Whole-body proteome of adult female two-spotted spider mites (Tetranychus urticae) under long-day conditions (rows 1–287 of 4595)

The two-spotted spider mite is a plant-feeding agricultural pest whose adult females enter a reproductive diapause when days shorten, turning from yellowish-green to orange as carotenoids accumulate. This sample is whole adult females kept under long days, which prevent diapause, and collected at day 0 of the time course. It is the non-diapause reference for that comparison.

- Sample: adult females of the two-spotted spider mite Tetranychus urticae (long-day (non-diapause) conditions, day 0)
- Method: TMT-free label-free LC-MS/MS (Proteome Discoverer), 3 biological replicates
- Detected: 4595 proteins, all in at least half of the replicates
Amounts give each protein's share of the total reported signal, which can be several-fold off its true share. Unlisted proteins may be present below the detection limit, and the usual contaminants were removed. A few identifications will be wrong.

- tetur06g05150 (length:2065 (n/a) (myosin heavy chain)) — 36000 ppm
- tetur03g09480 (length:377 (n/a) (actin)) — 31000 ppm
- tetur08g03040 (length:463 (n/a) (elongation factor 1-alpha)) — 19000 ppm
- tetur01g12840 (length:190 (CPR 26) (cuticle protein)) — 11000 ppm
- tetur03g04010 (length:878 (n/a) (paramyosin)) — 11000 ppm
- tetur41g00210 (length:522 (n/a) (ATP synthase beta subunit)) — 9900 ppm
- tetur05g01730 (length:227 (n/a) (Hypothetical protein)) — 9500 ppm
- tetur14g00730 (length:845 (n/a) (elongation factor-2)) — 9100 ppm
- tetur01g00130 (length:177 (CPR 30) (cuticle protein)) — 8300 ppm
- tetur09g06230 (length:269 (CPR 22) (cuticle protein)) — 7500 ppm
- tetur01g01850 (length:7756 (n/a) (projectin)) — 7200 ppm
- tetur32g00200 (length:161 (n/a) (myosin alkali light chain)) — 5900 ppm
- tetur07g03840 (length:723 (n/a) (heat shock protein 90)) — 5700 ppm
- tetur12g02060 (length:192 (CPR 16) (cuticle protein)) — 5500 ppm
- tetur11g04410 (length:357 (AK) (Arginine kinase) (n/a) (arginine kinase)) — 5200 ppm
- tetur02g07190 (length:485 (n/a) (unnamed protein product)) — 4400 ppm
- tetur01g06130 (length:460 (n/a) (ATP synthase subunit alpha, mitochondrial precursor)) — 4200 ppm
- tetur08g01320 (length:662 (n/a) (unnamed protein product)) — 4200 ppm
- tetur18g02100 (length:1005 (n/a) (sarcoplasmic/endoplasmic reticulum calcium ATPase 1)) — 4100 ppm
- tetur09g05350 (length:377 (n/a) (actin)) — 4000 ppm
- tetur13g01190 (length:783 (n/a) (Hypothetical protein)) — 3900 ppm
- tetur10g02550 (length:703 (n/a) (glucosamine--fructose-6-phosphate aminotransferase)) — 3700 ppm
- tetur06g03290 (length:299 (n/a) (ADP/ATP translocase)) — 3700 ppm
- tetur03g00230 (length:452 (n/a) (alpha-tubulin)) — 3700 ppm
- tetur11g01580 (length:979 (n/a) (kinesin heavy chain)) — 3700 ppm
- tetur06g02230 (length:2505 (n/a) (fatty acid synthase)) — 3500 ppm
- tetur33g00770 (length:500 (n/a) (unnamed protein product)) — 3400 ppm
- tetur30g00470 (length:431 (n/a) (ribosomal protein L4)) — 3400 ppm
- tetur13g03230 (length:186 (n/a) (unnamed protein product)) — 3400 ppm
- tetur04g01610 — 3400 ppm
- tetur09g01080 (length:262 (n/a) (multifunctional chaperone)) — 3400 ppm
- tetur14g03740 — 3300 ppm
- tetur02g04230 (length:104 (n/a) (Hypothetical protein)) — 3300 ppm
- tetur08g00400 (length:209 (n/a) (thioredoxin peroxidase)) — 3300 ppm
- tetur05g08740 (length:433 (n/a) (putative enolase protein)) — 3300 ppm
- tetur02g03670 (length:1474 (n/a) (unnamed protein product)) — 3300 ppm
- tetur07g03440 (length:356 (n/a) (Hypothetical protein)) — 3200 ppm
- tetur06g00290 (length:4686 (n/a) (titin)) — 3100 ppm
- tetur41g00170 (length:320 (n/a) (tropomyosin)) — 3100 ppm
- tetur41g00580 (length:303 (n/a) (calponin/transgelin)) — 3100 ppm
- tetur05g09170 (length:804 (n/a) (alpha-actinin-4)) — 3000 ppm
- tetur25g00250 (length:294 (GAPDH) (Glyceraldehyde-3-phosphate dehydrogenase)) — 3000 ppm
- tetur09g04140 (length:622 (VATA) (V-type proton ATPase catalytic subunit A)) — 2900 ppm
- tetur01g02510 (length:217 (TuGSTd05) (Glutathione S-transferase, class delta)) — 2800 ppm
- tetur04g03440 (length:970 (n/a) (unnamed protein product)) — 2800 ppm
- tetur05g04670 (length:804 (n/a) (transitional endoplasmic reticulum ATPase)) — 2800 ppm
- tetur05g06720 (length:2372 (CHER) (Filamin A, Cheerio orthologue) (n/a) (PREDICTED: similar to Filamin C)) — 2700 ppm
- tetur07g05400 (length:434 (AHCYa) (Adenosylhomocysteinase gene a)) — 2700 ppm
- tetur19g00760 (length:361 (CPR G) (Putative cuticle protein)) — 2700 ppm
- tetur04g01770 (length:170 (n/a) (nucleoside diphosphate kinase B)) — 2700 ppm
- tetur05g03810 (length:4238 (unc-89) (Muscle M-line assembly protein unc-89) (unc-89) (protein serine/threonine kinase activity)) — 2700 ppm
- tetur31g01360 (length:419 (n/a) (synapse-associated protein 1)) — 2600 ppm
- tetur02g11390 (length:298 (n/a) (Hypothetical protein)) — 2600 ppm
- tetur03g08120 (length:541 (n/a) (T-complex protein 1 subunit beta)) — 2600 ppm
- tetur02g07710 (length:2097 (n/a) (spectrin, alpha, non-erythrocytic 1)) — 2600 ppm
- tetur02g07340 (length:1219 (n/a) (PREDICTED: si:dkey-88l16.3)) — 2400 ppm
- tetur01g12670 (length:165 (CycA) (cyclophilin A peptidylprolyl cis- trans isomerases) — 2400 ppm
- tetur01g14080 (length:2308 (n/a) (beta-spectrin)) — 2400 ppm
- tetur32g02010 (length:302 (n/a) (40S ribosomal protein SA)) — 2300 ppm
- tetur01g07690 (length:654 (n/a) (unnamed protein product)) — 2300 ppm
- tetur14g03140 (length:507 (PDI1) (Protein Disulfide Isomerase) (n/a) (Hypothetical protein)) — 2300 ppm
- tetur04g05930 (length:135 (TuFABP1) (Fatty acid-binding protein 1) (n/a) (Hypothetical protein)) — 2300 ppm
- tetur31g00630 (length:351 (n/a) (Hypothetical protein)) — 2300 ppm
- tetur30g02200 (length:375 (n/a) (PREDICTED: hypothetical protein)) — 2300 ppm
- tetur04g01580 (length:140 (HCP1) (Hypothetical Cuticular Protein) (HPR1) (Hypothetical Cuticular Protein) (n/a) (Hypothetical protein)) — 2200 ppm
- tetur01g06960 (length:465 (n/a) (RecName: Full)) — 2200 ppm
- tetur02g09530 (length:136 (CPR 52) (Cuticle (secreted) protein, putative) (CPR 52) (Cuticle (secreted) protein, putative) (n/a) (Hypothetical protein)) — 2200 ppm
- tetur08g00430 (length:204 (n/a) (60S ribosomal protein L11)) — 2200 ppm
- tetur32g00630 (length:279 (n/a) (ribosomal protein L6)) — 2200 ppm
- tetur02g03840 (length:575 (hsp) (GroEL_like type I chaperonin.)) — 2100 ppm
- tetur18g01070 (length:316 (n/a) (mitochondrial malate dehydrogenase 2, NAD)) — 2100 ppm
- tetur599g00010 (length:444 (n/a) (beta-tubulin)) — 2100 ppm
- tetur29g00810 (length:337 (n/a) (up)) — 2100 ppm
- tetur09g03350 (length:285 (n/a) (tropomyosin)) — 2000 ppm
- tetur05g06250 (length:169 (n/a) (Myosin regulatory light chain 2, smooth muscle isoform)) — 2000 ppm
- tetur30g00140 (length:323 (n/a) (Hypothetical protein)) — 2000 ppm
- tetur14g01800 (length:176 (n/a) (translationally controlled tumor protein)) — 2000 ppm
- tetur21g02590 (length:408 (n/a) (eukaryotic initiation factor 4A)) — 2000 ppm
- tetur30g00590 (length:18254 (SLS) (Titin, Kettin) (n/a) (I-connectin)) — 2000 ppm
- tetur08g03440 (length:359 (n/a) (glutamine synthetase)) — 2000 ppm
- tetur13g00130 (length:530 (n/a) (pyruvate kinase)) — 1900 ppm
- tetur07g02820 (length:285 (n/a) (60S ribosomal protein L7a)) — 1900 ppm
- tetur06g05600 (length:822 (NRT3) (PIWI-related, RNA binding) (NRT3) (RNA binding)) — 1900 ppm
- tetur04g02070 (length:760 (n/a) (E3 ubiquitin-protein ligase RNF25)) — 1900 ppm
- tetur04g08030 (length:243 (n/a) (ribosomal protein S3)) — 1900 ppm
- tetur28g00360 (length:922 (n/a) (beta-mannosidase)) — 1800 ppm
- tetur19g00240 (length:285 (CPAP 6) (cuticular protein analogous to peritrophins 1-A)) — 1800 ppm
- tetur06g05990 (length:444 (n/a) (ATP-dependent RNA helicase DHH1)) — 1800 ppm
- tetur09g06350 (length:442 (IDH1) (isocitrate dehydrogenase 1, putative mitochondrial isoform) (n/a) (isocitrate dehydrogenase 1)) — 1800 ppm
- tetur26g02300 (length:603 (n/a) (PREDICTED: similar to GH07286p)) — 1800 ppm
- tetur11g01700 (length:661 (n/a) (unnamed protein product)) — 1800 ppm
- tetur14g02470 (length:417 (n/a) (elongation factor-1 gamma)) — 1800 ppm
- tetur18g00250 (length:554 (TCP1) (T-complex protein 1 subunit alpha)) — 1800 ppm
- tetur01g14770 (length:377 (n/a) (myo-inositol 2-dehydrogenase)) — 1800 ppm
- tetur03g06650 (length:404 (n/a) (ribosomal protein L3)) — 1700 ppm
- tetur14g01780 (length:152 (n/a) (cuticular protein, putative)) — 1700 ppm
- tetur02g04250 (length:547 (n/a) (glutamate dehydrogenase)) — 1700 ppm
- tetur12g00850 (length:1293 (HDLBP) (Vigilin, High density lipoprotein-binding protein) (n/a) (vigilin)) — 1700 ppm
- tetur30g00200 (length:548 (n/a) (T-complex protein 1 subunit theta)) — 1700 ppm
- tetur01g14600 (length:279 (n/a) (40S ribosomal protein S3a)) — 1600 ppm
- tetur01g13140 (length:190 (n/a) (RecName: Full)) — 1600 ppm
- tetur02g11560 (length:558 (n/a) (T-complex protein 1 subunit gamma)) — 1600 ppm
- tetur20g01920 (length:539 (n/a) (unnamed protein product)) — 1500 ppm
- tetur01g09650 (length:626 (n/a) (transketolase)) — 1500 ppm
- tetur31g00160 (length:189 (n/a) (ribosomal protein L18)) — 1500 ppm
- tetur07g00160 (length:1800 (n/a) (cell wall surface anchor family protein)) — 1500 ppm
- tetur38g00440 (length:343 (n/a) (FK506-binding protein)) — 1500 ppm
- tetur10g02620 (length:181 (n/a) (Myosin regulatory light chain 2, smooth muscle isoform)) — 1500 ppm
- tetur07g01530 (length:137 (His3b) (Histone H3)) — 1500 ppm
- tetur01g09400 (length:1288 (n/a) (tripeptidyl-peptidase 2)) — 1500 ppm
- tetur07g07380 (length:641 (n/a) (beta-galactosidase)) — 1500 ppm
- tetur27g02100 (length:316 (n/a) (60S acidic ribosomal protein P0)) — 1400 ppm
- tetur27g01220 (length:1011 (n/a) (unnamed protein product)) — 1400 ppm
- tetur01g06320 (length:687 (n/a) (PREDICTED: similar to GMP synthase)) — 1400 ppm
- tetur01g04870 (length:272 (n/a) (calreticulin)) — 1400 ppm
- tetur01g02470 — 1400 ppm
- tetur02g01290 (length:280 (n/a) (3-oxoacyl-acyl-carrier-protein reductase)) — 1400 ppm
- tetur07g05460 (length:658 (n/a) (cement precursor protein 3B variant 1)) — 1400 ppm
- tetur04g09090 (length:394 (n/a) (pyruvate dehydrogenase)) — 1400 ppm
- tetur12g00780 (length:363 (n/a) (isocitrate dehydrogenase)) — 1400 ppm
- tetur01g04320 (length:1688 (n/a) (PREDICTED: similar to Clathrin heavy chain 1)) — 1400 ppm
- tetur02g06280 (length:259 (n/a) (60S ribosomal protein L8)) — 1400 ppm
- tetur02g07430 (length:285 (n/a) (tropomyosin)) — 1400 ppm
- tetur08g03180 (length:709 (n/a) (PREDICTED: similar to Polyadenylate-binding protein 1)) — 1400 ppm
- tetur08g00310 (length:480 (PMPCB) (Mitochondrial-processing peptidase subunit beta) (n/a) (unnamed protein product)) — 1300 ppm
- tetur28g01730 (length:264 (n/a) (3-oxoacyl-acyl-carrier-protein reductase)) — 1300 ppm
- tetur13g00520 (length:125 (n/a) (histone H2A)) — 1300 ppm
- tetur02g09460 (length:896 (n/a) (cytoplasmic aconitate hydratase)) — 1300 ppm
- tetur02g05550 (length:531 (n/a) (methylmalonate-semialdehyde dehydrogenase)) — 1300 ppm
- tetur24g01600 (length:263 (n/a) (40S ribosomal protein S4)) — 1300 ppm
- tetur01g03490 (length:2384 (ECMP2) (endonuclease-chitinase multifunctional protein) (n/a) (chitinase)) — 1300 ppm
- tetur09g02880 (length:262 (n/a) (60S ribosomal protein L7)) — 1300 ppm
- tetur04g00200 (length:4381 (n/a) (MAP1B protein)) — 1300 ppm
- tetur17g03340 (length:374 (n/a) (beta-tubulin)) — 1300 ppm
- tetur02g00550 (length:988 (n/a) (unnamed protein product)) — 1300 ppm
- tetur03g08550 (length:472 (n/a) (acetyl-CoA hydrolase/transferase)) — 1300 ppm
- tetur03g05970 (length:499 (n/a) (unnamed protein product)) — 1300 ppm
- tetur11g00430 (length:2068 (n/a) (glutamate synthase)) — 1300 ppm
- tetur05g09090 (length:538 (n/a) (T-complex protein 1 subunit zeta)) — 1300 ppm
- tetur24g01190 (length:469 (n/a) (unnamed protein product)) — 1300 ppm
- tetur03g06680 (length:300 (n/a) (ribosomal protein L5)) — 1300 ppm
- tetur09g01220 (length:209 (n/a) (40S ribosomal protein S8)) — 1300 ppm
- tetur02g11060 (length:219 (n/a) (elongation factor 1-beta)) — 1300 ppm
- tetur11g02760 (length:456 (n/a) (protein kinase)) — 1200 ppm
- tetur21g01790 (length:1084 (n/a) (Hypothetical protein)) — 1200 ppm
- tetur09g00090 (length:224 (n/a) (PREDICTED: similar to Williams-Beuren syndrome chromosome region 27-like)) — 1200 ppm
- tetur03g00440 (length:856 (n/a) (heat shock protein 105 kDa)) — 1200 ppm
- tetur04g06780 (length:286 (n/a) (enoyl-CoA hydratase)) — 1200 ppm
- tetur02g13440 (length:1230 (n/a) (bifunctional aminoacyl-tRNA synthetase)) — 1200 ppm
- tetur06g05820 (length:134 (TuFABP2) (Fatty acid-binding protein 2) (TuFABP2) (Fatty acid-binding protein) (n/a) (Hypothetical protein)) — 1200 ppm
- tetur18g02770 (length:514 (ras) (raspberry) (n/a) (inosine-5'-monophosphate dehydrogenase 2)) — 1200 ppm
- tetur30g01430 (length:218 (ApoD26) (apolipoprotein D precursor) (n/a) (apolipoprotein D)) — 1200 ppm
- tetur07g04660 (length:484 (n/a) (6-phosphogluconate dehydrogenase)) — 1200 ppm
- tetur18g01500 (length:509 (n/a) (catalase)) — 1200 ppm
- tetur02g11670 (length:180 (n/a) (muscular protein 20)) — 1200 ppm
- tetur04g06130 (length:765 (HADHA) (fatty acid oxidation complex (TriFunctional Enzyme) subunit alpha, mitochondrial)) — 1200 ppm
- tetur04g07690 (length:162 (DDM9-1) (Conserved Protein of Unknown Function with 2 DM9 repeats) (n/a) (CG10527-like methyltransferase)) — 1200 ppm
- tetur12g04400 (length:427 (AACT3) (Acetoacetyl-CoA thiolase 3)) — 1200 ppm
- tetur13g03860 (length:543 (n/a) (T-complex protein 1 subunit eta)) — 1200 ppm
- tetur01g08590 (length:487 (n/a) (failed axon connections protein)) — 1200 ppm
- tetur08g07270 (length:1073 (n/a) (ubiquitin carboxyl-terminal hydrolase 7)) — 1200 ppm
- tetur21g02180 (length:491 (n/a) (protein LSM14 homolog A)) — 1200 ppm
- tetur36g00950 (length:272 (CPAP 2) (cuticular protein analogous to peritrophins 1-A)) — 1200 ppm
- tetur31g00650 (length:293 (n/a) (ribosomal protein L23a)) — 1200 ppm
- tetur03g05350 (length:3185 (VPS13) (vacuolar protein sorting 13C) (n/a) (vacuolar protein sorting 13C)) — 1200 ppm
- tetur29g01360 (length:527 (TOLASP) (TolA domain-containing Secreted Protein) (n/a) (PE-PGRS family protein)) — 1200 ppm
- tetur18g01720 (length:1929 (n/a) (myosin-10)) — 1200 ppm
- tetur01g13490 (length:1003 (n/a) (unnamed protein product)) — 1100 ppm
- tetur32g01790 (length:351 (n/a) (adenosine kinase)) — 1100 ppm
- tetur02g00660 (length:552 (n/a) (phosphoglucose isomerase)) — 1100 ppm
- tetur03g03960 (length:283 (n/a) (unnamed protein product)) — 1100 ppm
- tetur01g03850 (length:154 (n/a) (ribosomal protein S18)) — 1100 ppm
- tetur39g00810 (length:1755 (Vg2) (Vitellogenin 2) (n/a) (hypothetical protein)) — 1100 ppm
- tetur16g00320 (length:471 (n/a) (ribosomal protein S6)) — 1100 ppm
- tetur08g05420 (length:204 (n/a) (ribosomal protein L13)) — 1100 ppm
- tetur02g03190 (length:654 (TXNRD2) (thioredoxin reductase)) — 1100 ppm
- tetur09g05430 (length:136 (n/a) (60S ribosomal protein L22)) — 1100 ppm
- tetur01g12680 (length:306 (n/a) (motile sperm domain containing 2)) — 1100 ppm
- tetur15g01970 (length:229 (n/a) (Hypothetical protein)) — 1100 ppm
- tetur35g00670 (length:444 (n/a) (rab GDP dissociation inhibitor alpha)) — 1100 ppm
- tetur36g00600 (length:660 (stat) (JAK/STAT pathway ortholog of Dm stat92E)) — 1100 ppm
- tetur19g00190 (length:430 (n/a) (medium-chain specific acyl-CoA dehydrogenase, mitochondrial precursor)) — 1100 ppm
- tetur35g01350 (length:150 (n/a) (Cofilin/actin-depolymerizing factor homolog)) — 1100 ppm
- tetur32g02327 (length:281 (n/a) (hypothetical protein)) — 1100 ppm
- tetur16g00990 (length:871 (MetE) (Cobalamin-independent methionine synthase)) — 1100 ppm
- tetur32g00890 (length:370 (n/a) (up)) — 1000 ppm
- tetur25g01940 (length:137 (n/a) (60S ribosomal protein L27)) — 1000 ppm
- tetur04g06840 (length:2007 (n/a) (PREDICTED: talin 2)) — 1000 ppm
- tetur29g00800 (length:153 (n/a) (troponin C)) — 1000 ppm
- tetur05g07840 (length:190 (n/a) (Hypothetical protein)) — 1000 ppm
- tetur02g06310 (length:1371 (n/a) (PREDICTED: hypothetical protein)) — 1000 ppm
- tetur02g02290 (length:158 (n/a) (translation initiation factor 5A)) — 1000 ppm
- tetur27g01750 (length:132 (n/a) (RecName: Full)) — 1000 ppm
- tetur05g05200 (length:228 (TuGSTm04) (Glutathione S-transferase, class mu)) — 1000 ppm
- tetur08g03550 (length:1058 (n/a) (ATP-citrate synthase)) — 990 ppm
- tetur14g02940 (length:155 (n/a) (ribosomal protein L24)) — 990 ppm
- tetur32g00520 (length:935 (n/a) (eukaryotic translation initiation factor 3 subunit C)) — 980 ppm
- tetur07g02770 (length:186 (n/a) (60S ribosomal protein L17)) — 970 ppm
- tetur23g02190 (length:102 (n/a) (10 kDa heat shock protein, mitochondrial)) — 970 ppm
- tetur02g04270 (length:270 (n/a) (40S ribosomal protein S2)) — 960 ppm
- tetur06g01620 (length:966 (n/a) (PREDICTED: similar to acid alpha glucosidase)) — 950 ppm
- tetur06g05010 (length:129 (n/a) (cAMP-regulated phosphoprotein 19)) — 950 ppm
- tetur04g07570 (length:555 (n/a) (eukaryotic translation initiation factor 3 subunit D)) — 940 ppm
- tetur10g01960 (length:709 (vas) (vasa) (n/a) (vasa)) — 940 ppm
- tetur19g02170 (length:178 (n/a) (ferritin)) — 940 ppm
- tetur07g04310 (length:874 (n/a) (Hypothetical protein)) — 930 ppm
- tetur16g01440 (length:322 (n/a) (inorganic pyrophosphatase)) — 930 ppm
- tetur19g01850 (length:645 (n/a) (lipase maturation factor 2)) — 930 ppm
- tetur17g02880 (length:458 (n/a) (unnamed protein product)) — 930 ppm
- tetur40g00230 (length:368 (n/a) (ATP synthase subunit b, mitochondrial precursor)) — 920 ppm
- tetur27g00350 (length:504 (CYP392E8) (Cytochrome P450 - CYP392E8)) — 920 ppm
- tetur10g04830 (length:319 (n/a) (geranylgeranyl pyrophosphate synthase)) — 910 ppm
- tetur32g01150 (length:189 (n/a) (60S ribosomal protein L15)) — 910 ppm
- tetur44g00260 (length:349 (LMPT) (Limpet, Four and a half LIM domain protein family member) (n/a) (LIM domain family member)) — 910 ppm
- tetur11g02770 (length:185 (n/a) (Major egg antigen)) — 900 ppm
- tetur23g00720 (length:537 (n/a) (T-complex protein 1 subunit delta)) — 890 ppm
- tetur20g01710 (length:179 (n/a) (60S ribosomal protein L18a)) — 890 ppm
- tetur06g00760 (length:1509 (n/a) (unnamed protein product)) — 880 ppm
- tetur26g02640 (length:1378 (n/a) (unnamed protein product)) — 880 ppm
- tetur03g06200 (length:911 (n/a) (26S proteasome non-ATPase regulatory subunit 2)) — 880 ppm
- tetur05g03730 (length:433 (n/a) (transaldolase)) — 880 ppm
- tetur10g04030 (length:613 (n/a) (WD repeat-containing protein 1)) — 880 ppm
- tetur08g07310 (length:224 (n/a) (PREDICTED: similar to adenylate kinase 3)) — 870 ppm
- tetur09g04420 (length:330 (TuPap-50) (Cathepsin L)) — 870 ppm
- tetur08g00680 (length:346 (n/a) (electron transfer flavoprotein, alpha subunit)) — 860 ppm
- tetur208g00020 (length:318 (n/a) (unnamed protein product)) — 850 ppm
- tetur05g07800 (length:981 (n/a) (hypothetical protein)) — 850 ppm
- tetur16g02500 (length:693 (n/a) (1,4-alpha-glucan branching enzyme)) — 850 ppm
- tetur10g03720 (length:574 (TuLAP-1) (Leucyl aminopeptidase)) — 850 ppm
- tetur29g01460 (length:646 (n/a) (DEAD)) — 850 ppm
- tetur10g02110 (length:1113 (n/a) (DNA damage-binding protein 1)) — 840 ppm
- tetur01g07020 (length:116 (n/a) (ribosomal protein S25)) — 840 ppm
- tetur06g02740 (length:589 (LamC) (nuclear lamin C protein) (n/a) (unnamed protein product)) — 840 ppm
- tetur12g01800 (length:1012 (n/a) (ubiquitin-activating enzyme E1)) — 840 ppm
- tetur16g00350 (length:193 (n/a) (40S ribosomal protein S9)) — 830 ppm
- tetur07g04190 (length:126 (n/a) (small subunit ribosomal protein 14)) — 830 ppm
- tetur04g04770 (length:486 (n/a) (PREDICTED: adducin 1)) — 830 ppm
- tetur32g01800 (length:416 (n/a) (26S protease regulatory subunit 6B)) — 830 ppm
- tetur04g00760 (length:194 (n/a) (ribosomal protein S7)) — 830 ppm
- tetur08g06560 (length:450 (n/a) (pentatricopeptide repeat-containing protein 2)) — 820 ppm
- tetur02g08340 (length:202 (n/a) (high mobility group protein B2)) — 820 ppm
- tetur08g03740 (length:318 (n/a) (unnamed protein product)) — 820 ppm
- tetur14g02740 (length:182 (n/a) (PREDICTED: similar to ATP synthase, H+ transporting, mitochondrial F0 complex, subunit d isoform a)) — 820 ppm
- tetur07g02780 (length:166 (n/a) (ribosomal protein L12)) — 810 ppm
- tetur05g07110 (length:1061 (n/a) (unnamed protein product)) — 810 ppm
- tetur09g05400 (length:271 (n/a) (elongation factor 1-beta)) — 800 ppm
- tetur11g03700 (length:472 (JHEH) (JH epoxide hydrolase)) — 800 ppm
- tetur16g00560 (length:145 (n/a) (ribosomal protein L26)) — 800 ppm
- tetur04g04890 (length:429 (n/a) (isovaleryl-CoA dehydrogenase)) — 800 ppm
- tetur01g03190 (length:717 (n/a) (glycyl-tRNA synthetase)) — 790 ppm
- tetur11g04190 (length:1657 (n/a) (laminin B2)) — 790 ppm
- tetur08g05020 (length:333 (TuPap-12) (Cathepsin B)) — 790 ppm
- tetur29g00250 (length:325 (n/a) (stress-induced-phosphoprotein 1)) — 790 ppm
- tetur01g00860 (length:129 (n/a) (ribosomal protein S12)) — 780 ppm
- tetur37g01040 (length:1754 (n/a) (PREDICTED: laminin, beta 1)) — 780 ppm
- tetur01g12240 (length:203 (n/a) (Flavin reductase)) — 780 ppm
- tetur11g06372 (length:361 (SORD) (Sorbitol dehydrogenase) (n/a) (n/a)) — 780 ppm
- tetur04g05460 (length:909 (n/a) (10-formyltetrahydrofolate dehydrogenase)) — 780 ppm
- tetur28g00520 (length:222 (n/a) (phospholipid hydroperoxide glutathione peroxidase)) — 780 ppm
- tetur07g04770 (length:141 (n/a) (60S ribosomal protein L14)) — 780 ppm
- tetur03g03790 (length:838 (n/a) (putative rRNA methyltransferase 3)) — 780 ppm
- tetur16g01590 (length:1913 (n/a) (microtubule-actin crosslinking factor 1)) — 780 ppm
- tetur07g07520 (length:357 (n/a) (phosphoglycerate kinase)) — 770 ppm
- tetur41g00180 (length:111 (n/a) (tropomyosin)) — 770 ppm
- tetur15g02000 (length:212 (n/a) (DnaJ)) — 770 ppm
- tetur14g03010 (length:400 (TuPep-2) (Pepsin)) — 770 ppm
- tetur31g01040 (length:284 (n/a) (Hypothetical protein)) — 760 ppm
- tetur27g01530 (length:363 (n/a) (unnamed protein product)) — 760 ppm
- tetur37g01130 (length:2467 (n/a) (GCN1 general control of amino-acid synthesis 1-like 1)) — 760 ppm
- tetur15g03010 (length:4177 (n/a) (E3 ubiquitin-protein ligase HUWE1)) — 760 ppm
- tetur15g03240 (length:492 (n/a) (glucose-6-phosphate 1-dehydrogenase)) — 760 ppm
- tetur30g01850 (length:58 (n/a) (PREDICTED: hypothetical protein)) — 750 ppm
- tetur03g00330 (length:1699 (n/a) (PREDICTED: similar to Clathrin heavy chain 1)) — 750 ppm
- tetur04g00750 (length:410 (n/a) (short chain dehydrogenase)) — 750 ppm
- tetur08g07360 (length:484 (n/a) (peptidyl-prolyl cis-trans isomerase FKBP4)) — 750 ppm
- tetur25g01910 (length:704 (TARS1) (cytoplasmic Threonyl-tRNA synthetase, putative) (n/a) (tRNA synthetase) (n/a) (unnamed protein product)) — 750 ppm
- tetur47g00180 (length:759 (n/a) (NADH-ubiquinone oxidoreductase 75 kDa subunit, mitochondrial precursor)) — 740 ppm
- tetur33g00290 (length:298 (n/a) (eukaryotic translation initiation factor 4H)) — 740 ppm
- tetur20g01520 (length:351 (n/a) (fibrillarin)) — 740 ppm
- tetur29g01580 (length:124 (n/a) (60S ribosomal protein L35) (n/a) (60S ribosomal protein L35)) — 740 ppm
- tetur12g03950 (length:298 (SP29) (Serine protease) (SP45_3) (Serine protease) (SP29) (Serine protease)) — 740 ppm
- tetur02g11780 (length:196 (n/a) (Hypothetical protein)) — 730 ppm
- tetur10g02470 (length:314 (n/a) (lambda-crystallin homolog)) — 730 ppm
- tetur31g00360 (length:152 (n/a) (40S ribosomal protein S13)) — 730 ppm
- tetur01g03240 (length:222 (n/a) (phosphatidylethanolamine-binding protein)) — 720 ppm
- tetur18g00610 (length:888 (n/a) (dihydropyrimidinase-related protein 3)) — 710 ppm
- tetur03g08530 (length:434 (n/a) (26S protease regulatory subunit 7)) — 710 ppm

Muscle proteins dominate the top of the list, led by myosin heavy chain, actin and paramyosin, along with myosin light chain, tropomyosin and the giant sarcomere proteins projectin and titin. Several cuticle proteins of the CPR family are interspersed among them, one ranking fourth, as expected for a whole arthropod body with its exoskeleton.